UNC45A (Unc-45 myosin chaperone A), Equus caballus

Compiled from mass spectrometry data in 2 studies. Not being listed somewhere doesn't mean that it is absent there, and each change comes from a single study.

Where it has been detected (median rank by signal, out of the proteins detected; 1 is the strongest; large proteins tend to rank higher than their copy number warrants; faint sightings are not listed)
myofibroblasts	rank 880 of 3200 (1 study)
deep digital flexor tendon	rank 1700 of 3900 (1 study)
common digital extensor tendon	rank 1800 of 3800 (1 study)
superficial digital flexor tendon	rank 2000 of 4600 (1 study)